== NCP1, NADPH--cytochrome P450 reductase in Saccharomyces cerevisiae ==

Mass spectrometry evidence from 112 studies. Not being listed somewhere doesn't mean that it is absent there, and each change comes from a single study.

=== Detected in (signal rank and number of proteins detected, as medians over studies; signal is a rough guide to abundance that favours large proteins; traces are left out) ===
meiotic cells | #250 of 2600 (1 study)
cultured cells | #500 of 2900 (89 studies, middle half 390 to 720)
colonies | #640 of 2500 (1 study)

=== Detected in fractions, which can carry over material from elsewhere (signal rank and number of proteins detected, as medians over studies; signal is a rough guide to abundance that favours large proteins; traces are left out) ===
cultured cells, ER membranes, Rtn1 immunoisolation | #18 of 1600 (1 study)
cultured cells, vacuoles | #61 of 1600 (4 studies, 47 to 130)
cultured cells, vacuolar membrane | #110 of 2600 (1 study)
cultured cells, carbonate-washed membranes | #120 of 2900 (1 study)
cultured cells, 6,000 g pellet | #240 of 4000 (1 study)
cultured cells, insoluble fraction | #220 of 3000 (2 studies, 190 to 260)
cultured cells, nucleus | #270 of 3400 (2 studies, 200 to 350)
cultured cells, ER membranes, Elo3 immunoisolation | #250 of 2100 (1 study)
cultured cells, 3,000 g pellet | #340 of 3900 (1 study)
cultured cells, 1,000 g pellet | #360 of 3900 (1 study)
cultured cells, crude membranes | #350 of 3500 (1 study)
cultured cells, 12,000 g pellet | #390 of 3600 (1 study)
cultured cells, mitochondria | #360 of 2700 (6 studies, 120 to 650)
cultured cells, ribosomes | #500 of 1900 (1 study)
cultured cells, chromatin | #810 of 4600 (1 study)
cultured cells, soluble fraction | #690 of 2700 (1 study)
cultured cells, 24,000 g pellet | #920 of 3400 (1 study)

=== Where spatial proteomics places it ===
endoplasmic reticulum | yeast cells

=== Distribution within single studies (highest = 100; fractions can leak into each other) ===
fractions of cultured cells: ER membranes, Rtn1 immunoisolation 100, carbonate-washed membranes 18, crude membranes 9, whole 5
fractions of cultured cells: 100 kDa filter retentate 100, 30 kDa filter retentate 10
fractions of cultured cells: 6,000 g pellet 100, 3,000 g pellet 89, 1,000 g pellet 79, 12,000 g pellet 47, down to cytosol 1

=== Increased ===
sucrose gradient fractions of formaldehyde-crosslinked cytoplasmic extracts from Saccharomyces cerevisiae BY4741 cells; 10 mM 3-AT (15 min) vs untreated, monosome fraction: 2.2× (n=4)

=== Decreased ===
soluble fraction of Saccharomyces cerevisiae cultures; 37 °C for 30 min then recovery at 25 °C vs 25 °C: 2.6× (n=3)
soluble fraction of Saccharomyces cerevisiae cultures; 42 °C for 30 min then recovery at 25 °C vs 25 °C: 2.8× (n=3)
soluble fraction of Saccharomyces cerevisiae cultures; 46 °C for 30 min vs 25 °C: 8.4× (n=3)
Saccharomyces cerevisiae cells; 42 °C for 60 min vs 25 °C, Hsf1-depleted Msn2/4-deleted cells: 1.5× (n=3)
Saccharomyces cerevisiae cells; 37 °C for 60 min vs 25 °C, Hsf1-depleted Msn2/4-deleted cells: 1.6× (n=3)
Saccharomyces cerevisiae cells; Hsf1 depletion with Msn2/Msn4 deletion vs wild type, at 42 °C for 60 min: 6.7× (n=3)
clarified lysate of Saccharomyces cerevisiae BY4742 cells from log-phase culture; desiccated and rehydrated soluble fraction vs total lysate: 4.4× (n=3)

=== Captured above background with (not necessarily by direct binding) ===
FTP affinity purifications from Saccharomyces cerevisiae cells; wild-type uS5-FTP pull-down vs FTP alone: quantified only in uS5 wild type (n=4)
anti-ALFA pull-downs from Saccharomyces cerevisiae cells; ALFA-tagged Lcb1 pull-down vs untagged control pull-down: 12× (n=3)
anti-ALFA pull-downs from Saccharomyces cerevisiae cells; ALFA-tagged Lcb1 lacking transmembrane helix 1 pull-down vs untagged control pull-down: 3.5× (n=3)

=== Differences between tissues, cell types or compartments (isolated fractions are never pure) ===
Saccharomyces cerevisiae cells expressing Elo3 bait grown in SCD complete medium; Elo3-isolated ER membranes vs whole cell lysate: 8.6× higher (n=3)
Saccharomyces cerevisiae cells expressing Rtn1 bait grown in SCD complete medium; Rtn1-isolated ER membranes vs whole cell lysate: 7.7× higher (n=3)